**Whole-cell proteome of Saccharomyces cerevisiae after 30 min at 37 °C versus 25 °C**

Yeast growing at 25 °C was shifted to 37 °C for 30 minutes, a mild heat stress, and whole-cell lysates were compared with cells kept at 25 °C. Mild heat triggers Hsf1- and Msn2/Msn4-driven expression of chaperones and stress-protective enzymes.

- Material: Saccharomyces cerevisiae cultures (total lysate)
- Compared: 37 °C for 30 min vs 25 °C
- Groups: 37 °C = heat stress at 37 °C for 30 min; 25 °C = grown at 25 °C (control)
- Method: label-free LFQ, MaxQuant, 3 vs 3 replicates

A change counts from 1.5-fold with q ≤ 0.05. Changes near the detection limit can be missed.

Of 2954 proteins compared, 34 were higher and 4 lower in “37 °C” than in “25 °C”.

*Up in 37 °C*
SSA4 (Heat shock protein SSA4) [P22202]: 32×, 3/3 agree, q=0.002; APJ1 (J domain-containing protein APJ1) [P53940]: 16×, 3/3 agree, q=0.03; CTT1 (Catalase T) [P06115]: 15×, 3/3 agree, q=0.0008; RTC3 (Restriction of telomere capping protein 3) [P38804]: 7.7×, 3/3 agree, q=0.002; CIT2 (Citrate synthase, peroxisomal) [P08679]: 6.8×, 3/3 agree, q=0.01; ALD3 (Aldehyde dehydrogenase [NAD(P)+] 2) [P54114]: 6.8×, 3/3 agree, q=0.002; MKC7 (Aspartic proteinase MKC7) [P53379]: 5.8×, 2/2 agree, q=0.03; HSP78 (Heat shock protein 78, mitochondrial) [P33416]: 5.5×, 3/3 agree, q=0.0008; HSP104 (Heat shock protein 104) [P31539]: 5.3×, 3/3 agree, q=0.0004; HSP82 (ATP-dependent molecular chaperone HSP82) [P02829]: 4.6×, 3/3 agree, q=0.003; HSP42 (Heat shock protein 42) [Q12329]: 4.3×, 3/3 agree, q=0.01; TFS1 (Carboxypeptidase Y inhibitor) [P14306]: 4.3×, 3/3 agree, q=0.01; TSL1 (Trehalose synthase complex regulatory subunit TSL1) [P38427]: 4.3×, 3/3 agree, q=0.01; PGM2 (Phosphoglucomutase 2) [P37012]: 3.5×, 3/3 agree, q=0.02; ERO1 (Endoplasmic oxidoreductin-1) [Q03103]: 3.3×, 3/3 agree, q=0.02; GRE3 (NADPH-dependent aldose reductase GRE3) [P38715]: 3.3×, 3/3 agree, q=0.02; PRB1 (Cerevisin) [P09232]: 3.1×, 3/3 agree, q=0.01; HSP26 (Heat shock protein 26) [P15992]: 3.1×, 3/3 agree, q=0.02; MSC1 (Meiotic sister chromatid recombination protein 1) [Q03104]: 2.8×, 3/3 agree, q=0.03; HXK1 (Hexokinase-1) [P04806]: 2.7×, 3/3 agree, q=0.02; TPS1 (Alpha,alpha-trehalose-phosphate synthase [UDP-forming] 56 kDa subunit) [Q00764]: 2.6×, 3/3 agree, q=0.01; PNC1 (Nicotinamidase) [P53184]: 2.5×, 3/3 agree, q=0.02; NTH1 (Cytosolic neutral trehalase) [P32356]: 2.5×, 3/3 agree, q=0.03; MDJ1 (DnaJ homolog 1, mitochondrial) [P35191]: 2.5×, 3/3 agree, q=0.01; OM45 (Mitochondrial outer membrane protein OM45) [P16547]: 2.4×, 3/3 agree, q=0.02; CPR6 (Peptidyl-prolyl cis-trans isomerase CPR6) [P53691]: 2.4×, 3/3 agree, q=0.01; SSA1 (Heat shock protein SSA1) [P10591]: 2.3×, 3/3 agree, q=0.002; DBP10 (ATP-dependent RNA helicase DBP10) [Q12389]: 2.3×, 3/3 agree, q=0.04; SIS1 (Protein SIS1) [P25294]: 2.2×, 3/3 agree, q=0.01; AIM17 (Probable oxidoreductase AIM17) [P23180]: 2.1×, 3/3 agree, q=0.02.
ARO9 (Aromatic amino acid aminotransferase 2) [P38840]: 2×, 3/3 agree, q=0.03; STI1 (Heat shock protein STI1) [P15705]: 1.9×, 3/3 agree, q=0.01; KAR2 (Endoplasmic reticulum chaperone BiP) [P16474]: 1.9×, 3/3 agree, q=0.03; GPD1 (Glycerol-3-phosphate dehydrogenase [NAD(+)] 1) [Q00055]: 1.7×, 3/3 agree, q=0.03.

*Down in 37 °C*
CCW12 (Covalently-linked cell wall protein 12) [Q12127]: 5.8×, 3/3 agree, q=0.03; GUP1 (Membrane-bound O-acyltransferase GUP1) [P53154]: 3.4×, 3/3 agree, q=0.03; RAD5 (DNA repair protein RAD5) [P32849]: 2×, 3/3 agree, q=0.03; FKS1 (1,3-beta-glucan synthase component FKS1) [P38631]: 1.8×, 3/3 agree, q=0.03.

The increases form a classic heat-shock signature. These include the inducible Hsp70 SSA4, the J-protein APJ1, the disaggregases Hsp104 and Hsp78, Hsp82, the small heat shock proteins Hsp26 and Hsp42, and the co-chaperones SIS1 and CPR6. Enzymes of trehalose metabolism (TSL1, TPS1, NTH1, PGM2) and catalase T also rise, consistent with the Msn2/Msn4 general stress response. The few decreases include the cell-wall protein CCW12 and the glucan synthase FKS1.